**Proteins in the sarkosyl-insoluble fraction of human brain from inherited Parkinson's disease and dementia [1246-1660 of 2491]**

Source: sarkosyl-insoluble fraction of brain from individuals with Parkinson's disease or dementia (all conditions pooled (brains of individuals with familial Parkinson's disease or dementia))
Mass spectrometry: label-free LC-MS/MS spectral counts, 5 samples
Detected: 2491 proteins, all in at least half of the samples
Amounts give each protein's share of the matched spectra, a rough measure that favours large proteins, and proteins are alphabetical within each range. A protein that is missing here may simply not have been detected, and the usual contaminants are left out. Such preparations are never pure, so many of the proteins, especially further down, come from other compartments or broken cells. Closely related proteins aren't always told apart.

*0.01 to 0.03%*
Angio-associated migratory cell protein (AAMP)
ATP-binding cassette sub-family F member 3 (ABCF3)
sn-1-specific diacylglycerol lipase ABHD11 (ABHD11)
Short-chain specific acyl-CoA dehydrogenase, mitochondrial (ACADS)
Arf-GAP with coiled-coil, ANK repeat and PH domain-containing protein 2 (ACAP2)
Acyl-CoA-binding domain-containing protein 7 (ACBD7)
ATP-citrate synthase (ACLY)
Cytoplasmic aconitate hydratase (ACO1)
Acyl-coenzyme A thioesterase 9, mitochondrial (ACOT9)
Long-chain-fatty-acid--CoA ligase 4 (ACSL4)
Acyl-CoA synthetase short-chain family member 3, mitochondrial (ACSS3)
Actin-like protein 6B (ACTL6B)
Alpha-actinin-2 (ACTN2)
Actin-related protein 3 (ACTR3)
Adenylate cyclase type 2 (ADCY2)
Adhesion G protein-coupled receptor B2 (ADGRB2)
Adenylosuccinate synthetase isozyme 2 (ADSS2)
Afadin (AFDN)
Acylglycerol kinase, mitochondrial (AGK)
GTP:AMP phosphotransferase AK3, mitochondrial (AK3)
Aflatoxin B1 aldehyde reductase member 2 (AKR7A2)
Mitochondrial 10-formyltetrahydrofolate dehydrogenase (ALDH1L2)
APC membrane recruitment protein 2 (AMER2)
Ankyrin repeat and MYND domain-containing protein 2 (ANKMY2)
AP-3 complex subunit delta-1 (AP3D1)
AP-3 complex subunit mu-2 (AP3M2)
Amyloid-beta A4 precursor protein-binding family A member 2 (APBA2)
Apolipoprotein E (APOE)
Amyloid-beta precursor protein (APP)
ADP-ribosylation factor GTPase-activating protein 2 (ARFGAP2)
Rho GTPase-activating protein 32 (ARHGAP32)
Rho guanine nucleotide exchange factor 12 (ARHGEF12)
ADP-ribosylation factor-like protein 6 (ARL6)
ADP-ribosylation factor-like protein 8A (ARL8A)
Actin-related protein 2/3 complex subunit 3 (ARPC3)
Actin-related protein 2/3 complex subunit 4 (ARPC4)
Arpin (ARPIN)
Aspartoacylase (ASPA)
Argininosuccinate synthase (ASS1)
Ubiquitin-like-conjugating enzyme ATG3 (ATG3)
ATP synthase F(0) complex subunit f, mitochondrial (ATP5MF)
ATP synthase F(0) complex subunit g, mitochondrial (ATP5MG)
Probable phospholipid-transporting ATPase IIA (ATP9A)
Methylglutaconyl-CoA hydratase, mitochondrial (AUH)
5-azacytidine-induced protein 2 (AZI2)
B-cell receptor-associated protein 29 (BCAP29)
Bridge-like lipid transfer protein family member 3B (BLTP3B)
BolA-like protein 2 (BOLA2)
Serine/threonine-protein kinase B-raf (BRAF)
BRO1 domain-containing protein BROX (BROX)
Uncharacterized protein C1orf198 (C1orf198)
Mitochondrial protein C2orf69 (C2orf69)
Calretinin (CALB2)
Calmodulin-regulated spectrin-associated protein 1 (CAMSAP1)
Macrophage-capping protein (CAPG)
Histone-arginine methyltransferase CARM1 (CARM1)
Caveolae-associated protein 2 (CAVIN2)
Chromobox protein homolog 3 (CBX3)
Coiled-coil and C2 domain-containing protein 1A (CC2D1A)
Coiled-coil and C2 domain-containing protein 1B (CC2D1B)
Cyclin-dependent kinase-like 5 (CDKL5)
Centrosome-associated protein CEP250 (CEP250)
MICOS complex subunit MIC19 (CHCHD3)
Calcium homeostasis endoplasmic reticulum protein (CHERP)
Chromogranin-A (CHGA)
Cysteine and histidine-rich domain-containing protein 1 (CHORDC1)
Anamorsin (CIAPIN1)
Cytoskeleton-associated protein 5 (CKAP5)
Calsyntenin-1 (CLSTN1)
Carboxymethylenebutenolidase homolog (CMBL)
UMP-CMP kinase 2, mitochondrial (CMPK2)
Calponin-3 (CNN3)
Contactin-associated protein-like 2 (CNTNAP2)
Bifunctional coenzyme A synthase (COASY)
Collagen alpha-1(XII) chain (COL12A1)
Collagen alpha-2(I) chain (COL1A2)
Coatomer subunit zeta-1 (COPZ1)
Coronin-1B (CORO1B)
Coronin-2B (CORO2B)
Coronin-7 (CORO7)
Copine-2 (CPNE2)
CRACD-like protein (CRACDL)
Adapter molecule crk (CRK)
Lambda-crystallin homolog (CRYL1)
Casein kinase I isoform alpha (CSNK1A1)
Cystatin-C (CST3)
Cullin-1 (CUL1)
Cytochrome b5 type B (CYB5B)
NADH-cytochrome b5 reductase 3 (CYB5R3)
Cytoplasmic FMR1-interacting protein 2 (CYFIP2)
Sterol 26-hydroxylase, mitochondrial (CYP27A1)
Disabled homolog 2-interacting protein (DAB2IP)
Aspartate--tRNA ligase, mitochondrial (DARS2)
DEP domain-containing mTOR-interacting protein (DEPTOR)
Diacylglycerol kinase alpha (DGKA)
Diacylglycerol kinase gamma (DGKG)
Diacylglycerol kinase eta (DGKH)
Dehydrogenase/reductase SDR family member 4 (DHRS4)
Disks large homolog 3 (DLG3)
Dystrophia myotonica WD repeat-containing protein (DMWD)
DnaJ homolog subfamily A member 1 (DNAJA1)
DnaJ homolog subfamily C member 7 (DNAJC7)
Cytoplasmic dynein 1 intermediate chain 2 (DYNC1I2)
Delta(3,5)-Delta(2,4)-dienoyl-CoA isomerase, mitochondrial (ECH1)
Ethylmalonyl-CoA decarboxylase (ECHDC1)
Enhancer of mRNA-decapping protein 4 (EDC4)
Endothelial differentiation-related factor 1 (EDF1)
EF-hand domain-containing protein D2 (EFHD2)
EH domain-binding protein 1 (EHBP1)
EH domain-containing protein 3 (EHD3)
Eukaryotic translation initiation factor 1A, Y-chromosomal (EIF1AY)
Eukaryotic translation initiation factor 1b (EIF1B)
Eukaryotic initiation factor 4A-II (EIF4A2)
Eukaryotic translation initiation factor 4 gamma 2 (EIF4G2)
Engulfment and cell motility protein 1 (ELMO1)
Elongin-B (ELOB)
Emerin (EMD)
Glycerophosphocholine cholinephosphodiesterase ENPP6 (ENPP6)
Alpha-endosulfine (ENSA)
Epoxide hydrolase 1 (EPHX1)
Epsin-1 (EPN1)
GTPase Era, mitochondrial (ERAL1)
Erlin-2 (ERLIN2)
Extended synaptotagmin-1 (ESYT1)
Electron transfer flavoprotein-ubiquinone oxidoreductase, mitochondrial (ETFDH)
Oxaloacetate tautomerase FAHD2B, mitochondrial (FAHD2B)
Fas apoptotic inhibitory molecule 1 (FAIM)
Protein FAM171A1 (FAM171A1)
Protein FAM81A (FAM81A)
Mitochondrial fission 1 protein (FIS1)
FK506-binding protein 15 (FKBP15)
Fructosamine-3-kinase (FN3K)
Ketosamine-3-kinase (FN3KRP)
Formin-binding protein 1 (FNBP1)
FERM and PDZ domain-containing protein 4 (FRMPD4)
Far upstream element-binding protein 3 (FUBP3)
RNA-binding protein FXR1 (FXR1)
Tyrosine-protein kinase Fyn (FYN)
Ras GTPase-activating protein-binding protein 2 (G3BP2)
Gamma-aminobutyric acid receptor-associated protein-like 2 (GABARAPL2)
Gamma-aminobutyric acid receptor subunit alpha-1 (GABRA1)
Cyclin-G-associated kinase (GAK)
Glutamate--cysteine ligase regulatory subunit (GCLM)
GRB10-interacting GYF protein 2 (GIGYF2)
Guanine nucleotide-binding protein G(I)/G(S)/G(T) subunit beta-2 (GNB2)
Guanine nucleotide-binding protein G(I)/G(S)/G(O) subunit gamma-3 (GNG3)
Guanine nucleotide-binding protein-like 1 (GNL1)
Glycerol-3-phosphate dehydrogenase [NAD(+)], cytoplasmic (GPD1)
G-protein-signaling modulator 1 (GPSM1)
Glutamate receptor-interacting protein 1 (GRIP1)
Glycogen synthase kinase-3 beta (GSK3B)
Glutathione synthetase (GSS)
General transcription factor II-I (GTF2I)
Glycogenin-1 (GYG1)
Histone H1.5 (H1-5)
Histone H2A type 1-D (H2AC7)
Histone H2B type 3-B (H2BC26)
Very-long-chain (3R)-3-hydroxyacyl-CoA dehydratase 3 (HACD3)
Hemoglobin subunit delta (HBD)
Histone deacetylase 11 (HDAC11)
Probable E3 ubiquitin-protein ligase HERC4 (HERC4)
Adenosine 5'-monophosphoramidase HINT2 (HINT2)
Heterogeneous nuclear ribonucleoprotein H2 (HNRNPH2)
Heterogeneous nuclear ribonucleoprotein H3 (HNRNPH3)
Basement membrane-specific heparan sulfate proteoglycan core protein (HSPG2)
Protein HTATIP2 (HTATIP2)
Huntingtin (HTT)
E3 ubiquitin-protein ligase HUWE1 (HUWE1)
Hypoxia up-regulated protein 1 (HYOU1)
Islet cell autoantigen 1 (ICA1)
Islet cell autoantigen 1-like protein (ICA1L)
Isocitrate dehydrogenase [NADP] cytoplasmic (IDH1)
Intraflagellar transport protein 27 homolog (IFT27)
Inverted formin-2 (INF2)
Iron-sulfur cluster assembly enzyme ISCU (ISCU)
IST1 homolog (IST1)
Integrin alpha-V (ITGAV)
KH domain-containing, RNA-binding, signal transduction-associated protein 3 (KHDRBS3)
Kelch-like protein 22 (KLHL22)
Importin subunit alpha-7 (KPNA6)
Kinectin (KTN1)
Kynurenine--oxoglutarate transaminase 1 (KYAT1)
Endoribonuclease LACTB2 (LACTB2)
Laminin subunit alpha-2 (LAMA2)
LanC-like protein 2 (LANCL2)
Leucine--tRNA ligase, cytoplasmic (LARS1)
Galectin-3 (LGALS3)
Galectin-8 (LGALS8)
Phospholysine phosphohistidine inorganic pyrophosphate phosphatase (LHPP)
Leucine-rich repeat-containing protein 40 (LRRC40)
Luc7-like protein 3 (LUC7L3)
Leucine zipper protein 1 (LUZP1)
Ly-6/neurotoxin-like protein 1 (LYNX1)
MAP kinase-activating death domain protein (MADD)
Dual specificity mitogen-activated protein kinase kinase 4 (MAP2K4)
Mitogen-activated protein kinase kinase kinase 5 (MAP3K5)
Mitogen-activated protein kinase kinase kinase kinase 3 (MAP4K3)
C-Jun-amino-terminal kinase-interacting protein 3 (MAPK8IP3)
Corrinoid adenosyltransferase MMAB (MMAB)
Ras-related protein M-Ras (MRAS)
Large ribosomal subunit protein bL19m (MRPL19)
Large ribosomal subunit protein mL39 (MRPL39)
Large ribosomal subunit protein mL46 (MRPL46)
Small ribosomal subunit protein mS26 (MRPS26)
Cytochrome c oxidase subunit 2 (MT-CO2)
Mitochondrial carrier homolog 2 (MTCH2)
Phosphatidylinositol-3-phosphate phosphatase MTMR1 (MTMR1)
Myosin light chain kinase, smooth muscle (MYLK)
NAD kinase 2, mitochondrial (NADK2)
NAD(P)H-hydrate epimerase (NAXE)
Neurobeachin (NBEA)
Neurocan core protein (NCAN)
Nck-associated protein 1 (NCKAP1)
NADH dehydrogenase [ubiquinone] 1 alpha subcomplex subunit 11 (NDUFA11)
NADH dehydrogenase [ubiquinone] 1 alpha subcomplex subunit 12 (NDUFA12)
NADH dehydrogenase [ubiquinone] 1 alpha subcomplex subunit 5 (NDUFA5)
NADH dehydrogenase [ubiquinone] 1 alpha subcomplex subunit 6 (NDUFA6)
NADH dehydrogenase [ubiquinone] 1 beta subcomplex subunit 3 (NDUFB3)
NADH dehydrogenase [ubiquinone] 1 subunit C2 (NDUFC2)
N-terminal EF-hand calcium-binding protein 1 (NECAB1)
Adaptin ear-binding coat-associated protein 1 (NECAP1)
Ubiquitin-like protein NEDD8 (NEDD8)
Neuronal growth regulator 1 (NEGR1)
Neurofibromin (NF1)
Merlin (NF2)
Nidogen-1 (NID1)
Protein NipSnap homolog 2 (NIPSNAP2)
NF-kappa-B inhibitor-interacting Ras-like protein 1 (NKIRAS1)
Neurotrimin (NTM)
Cancer-related nucleoside-triphosphatase (NTPCR)
Bis(5'-nucleosyl)-tetraphosphatase [asymmetrical] (NUDT2)
ADP-sugar pyrophosphatase (NUDT5)
Neuronal tyrosine-phosphorylated phosphoinositide-3-kinase adapter 1 (NYAP1)
Inositol polyphosphate 5-phosphatase OCRL (OCRL)
Protein O-GlcNAcase (OGA)
Oligodendrocyte-myelin glycoprotein (OMG)
Opalin (OPALIN)
Serine/threonine-protein kinase PAK 3 (PAK3)
Probable proline--tRNA ligase, mitochondrial (PARS2)
Protocadherin-1 (PCDH1)
Dual specificity calcium/calmodulin-dependent 3',5'-cyclic nucleotide phosphodiesterase 1B (PDE1B)
cGMP-dependent 3',5'-cyclic phosphodiesterase (PDE2A)
[Pyruvate dehydrogenase (acetyl-transferring)] kinase isozyme 1, mitochondrial (PDK1)
[Pyruvate dehydrogenase (acetyl-transferring)] kinase isozyme 2, mitochondrial (PDK2)
[Pyruvate dehydrogenase [acetyl-transferring]]-phosphatase 1, mitochondrial (PDP1)
Prefoldin subunit 1 (PFDN1)
ATP-dependent 6-phosphofructokinase, muscle type (PFKM)
Glucose 1,6-bisphosphate synthase (PGM2L1)
Phosphoacetylglucosamine mutase (PGM3)
PHD finger protein 24 (PHF24)
Phytanoyl-CoA hydroxylase-interacting protein (PHYHIP)
Phosphatidylinositol 4-kinase alpha (PI4KA)
Phosphoinositide 3-kinase regulatory subunit 4 (PIK3R4)
Phosphatidylinositol 5-phosphate 4-kinase type-2 gamma (PIP4K2C)
85/88 kDa calcium-independent phospholipase A2 (PLA2G6)
1-phosphatidylinositol 4,5-bisphosphate phosphodiesterase gamma-1 (PLCG1)
Pleckstrin homology domain-containing family A member 5 (PLEKHA5)
Perilipin-4 (PLIN4)
Liprin-beta-1 (PPFIBP1)
Peptidyl-prolyl cis-trans isomerase-like 1 (PPIL1)
Inositol hexakisphosphate and diphosphoinositol-pentakisphosphate kinase 1 (PPIP5K1)
Serine/threonine-protein phosphatase PP1-beta catalytic subunit (PPP1CB)
Protein phosphatase 1 regulatory inhibitor subunit 16B (PPP1R16B)
Protein phosphatase 1 regulatory subunit 7 (PPP1R7)
Serine/threonine-protein phosphatase 2A catalytic subunit beta isoform (PPP2CB)
Serine/threonine-protein phosphatase 2A 55 kDa regulatory subunit B gamma isoform (PPP2R2C)
5'-AMP-activated protein kinase subunit beta-2 (PRKAB2)
Protein kinase C iota type (PRKCI)
Major prion protein (PRNP)
Pre-mRNA-processing factor 40 homolog A (PRPF40A)
Ribose-phosphate pyrophosphokinase 1 (PRPS1)
Proline-rich transmembrane protein 2 (PRRT2)
Exopolyphosphatase PRUNE1 (PRUNE1)
Peroxiredoxin-like 2A (PRXL2A)
PH and SEC7 domain-containing protein 2 (PSD2)
PC4 and SFRS1-interacting protein (PSIP1)
Proteasome subunit beta type-4 (PSMB4)
Proteasome subunit beta type-6 (PSMB6)
26S proteasome regulatory subunit 4 (PSMC1)
26S proteasome regulatory subunit 10B (PSMC6)
Paraspeckle component 1 (PSPC1)
Prostaglandin reductase 1 (PTGR1)
Tyrosine-protein phosphatase non-receptor type 11 (PTPN11)
Receptor-type tyrosine-protein phosphatase alpha (PTPRA)
Receptor-type tyrosine-protein phosphatase delta (PTPRD)
Poly(U)-binding-splicing factor PUF60 (PUF60)
Glycogen phosphorylase, muscle form (PYGM)
Ras-related protein Rab-21 (RAB21)
Ras-related protein Rab-22A (RAB22A)
Ras-related protein Rab-27B (RAB27B)
Ras-related protein Rab-7L1 (RAB29)
Ras-related protein Rab-2B (RAB2B)
Ras-related protein Rab-3B (RAB3B)
UV excision repair protein RAD23 homolog A (RAD23A)
Ral GTPase-activating protein subunit alpha-1 (RALGAPA1)
Ran GTPase-activating protein 1 (RANGAP1)
Rap1 GTPase-activating protein 2 (RAP1GAP2)
Ras-specific guanine nucleotide-releasing factor 1 (RASGRF1)
RNA-binding protein 12B (RBM12B)
RNA-binding protein 25 (RBM25)
RNA-binding protein 39 (RBM39)
Riboflavin kinase (RFK)
Raftlin (RFTN1)
Regulator of G-protein signaling 14 (RGS14)
Regulator of G-protein signaling 7 (RGS7)
Regulating synaptic membrane exocytosis protein 3 (RIMS3)
Regulator of microtubule dynamics protein 3 (RMDN3)
Large ribosomal subunit protein uL13 (RPL13A)
Large ribosomal subunit protein eL18 (RPL18)
Large ribosomal subunit protein eL19 (RPL19)
Large ribosomal subunit protein eL21 (RPL21)
Large ribosomal subunit protein eL22 (RPL22)
Large ribosomal subunit protein uL23 (RPL23A)
Large ribosomal subunit protein eL24 (RPL24)
Large ribosomal subunit protein eL27 (RPL27)
Large ribosomal subunit protein uL15 (RPL27A)
Large ribosomal subunit protein eL30 (RPL30)
Large ribosomal subunit protein eL32 (RPL32)
Large ribosomal subunit protein eL34 (RPL34)
Large ribosomal subunit protein eL33 (RPL35A)
Large ribosomal subunit protein eL36 (RPL36)
Large ribosomal subunit protein eL6 (RPL6)
Large ribosomal subunit protein P2 (RPLP2)
Small ribosomal subunit protein uS12 (RPS23)
Small ribosomal subunit protein eS1 (RPS3A)
Small ribosomal subunit protein uS4 (RPS9)
RNA-splicing ligase RtcB homolog (RTCB)
NAD(P)H oxidoreductase RTN4IP1, mitochondrial (RTN4IP1)
Myotubularin-related protein 5 (SBF1)
Sodium channel protein type 2 subunit alpha (SCN2A)
N-terminal kinase-like protein (SCYL1)
Syntenin-1 (SDCBP)
SEC14-like protein 2 (SEC14L2)
Septin-6 (SEPTIN6)
Alpha-1-antichymotrypsin (SERPINA3)
Leukocyte elastase inhibitor (SERPINB1)
SEC14 domain and spectrin repeat-containing protein 1 (SESTD1)
Splicing factor 1 (SF1)
SH3 domain-binding glutamic acid-rich-like protein 2 (SH3BGRL2)
Endophilin-A2 (SH3GL1)
Endophilin-B1 (SH3GLB1)
SHC-transforming protein 3 (SHC3)
Protein shisa-7 (SHISA7)
Serine/threonine-protein kinase SIK3 (SIK3)
Signal-induced proliferation-associated 1-like protein 2 (SIPA1L2)
Amino acid transporter heavy chain SLC3A2 (SLC3A2)
Choline transporter-like protein 1 (SLC44A1)
Electrogenic sodium bicarbonate cotransporter 1 (SLC4A4)
Sodium/calcium exchanger 2 (SLC8A2)
Stromal membrane-associated protein 1 (SMAP1)
Synaptosomal-associated protein 25 (SNAP25)
Sorting nexin-1 (SNX1)
Sorting nexin-4 (SNX4)
Sorting nexin-9 (SNX9)
Cytospin-B (SPECC1)
Mitochondrial inner membrane m-AAA protease component paraplegin (SPG7)
SLIT-ROBO Rho GTPase-activating protein 2 (SRGAP2)
Signal recognition particle 9 kDa protein (SRP9)
Serine racemase (SRR)
Lupus La protein (SSB)
Putative protein FAM10A4 (ST13P4)
Putative protein FAM10A5 (ST13P5)
Signal transducing adapter molecule 1 (STAM)
Signal transducing adapter molecule 2 (STAM2)
Signal transducer and activator of transcription 5B (STAT5B)
Serine/threonine-protein kinase 38-like (STK38L)
E3 ubiquitin-protein ligase CHIP (STUB1)
Syntaxin-binding protein 5 (STXBP5)
Syntaxin-binding protein 5-like (STXBP5L)
Synaptic vesicle glycoprotein 2B (SV2B)
Tyrosine-protein kinase SYK (SYK)
Synapsin-3 (SYN3)
Synaptojanin-2 (SYNJ2)
Synaptotagmin-7 (SYT7)
TBC1 domain family member 4 (TBC1D4)
FAST kinase domain-containing protein 4 (TBRG4)
Transcription elongation regulator 1 (TCERG1)
Ribosome quality control complex subunit TCF25 (TCF25)
Very-long-chain enoyl-CoA reductase (TECR)
Rho guanine nucleotide exchange factor TIAM2 (TIAM2)
Tight junction protein 2 (TJP2)
Thiol S-methyltransferase TMT1A (TMT1A)
TOM1-like protein 2 (TOM1L2)
Translationally-controlled tumor protein (TPT1)
Trafficking protein particle complex subunit 9 (TRAPPC9)
TSC22 domain family protein 1 (TSC22D1)
Tubulin alpha-1A chain (TUBA1A)
Tubulin alpha-8 chain (TUBA8)
Thioredoxin domain-containing protein 17 (TXNDC17)
Splicing factor U2AF 35 kDa subunit (U2AF1)
Splicing factor U2AF 65 kDa subunit (U2AF2)
Ubiquitin-conjugating enzyme E2 N (UBE2N)
Ubiquitin-like protein 5 (UBL5)
Ubiquitin-like domain-containing CTD phosphatase 1 (UBLCP1)
E3 ubiquitin-protein ligase UBR4 (UBR4)
Ubiquitin carboxyl-terminal hydrolase isozyme L3 (UCHL3)
RING finger protein unkempt homolog (UNK)
Cytochrome b-c1 complex subunit 7 (UQCRB)
Ubiquitin carboxyl-terminal hydrolase 47 (USP47)
Ubiquitin carboxyl-terminal hydrolase 48 (USP48)
Ubiquitin carboxyl-terminal hydrolase 7 (USP7)
Vesicle-associated membrane protein-associated protein A (VAPA)
Vacuolar protein sorting-associated protein 26A (VPS26A)
Vacuolar protein sorting-associated protein 35 (VPS35)
Vacuolar protein sorting-associated protein 4A (VPS4A)
Vacuolar protein sorting-associated protein 4B (VPS4B)
Vacuolar protein sorting-associated protein 52 homolog (VPS52)
WD repeat-containing protein 48 (WDR48)
WD repeat domain phosphoinositide-interacting protein 2 (WIPI2)
Serine/threonine-protein kinase WNK2 (WNK2)
ATPase WRNIP1 (WRNIP1)
Exportin-1 (XPO1)
Tyrosine--tRNA ligase, mitochondrial (YARS2)
Protein yippee-like 4 (YPEL4)
Zinc finger CCCH-type antiviral protein 1 (ZC3HAV1)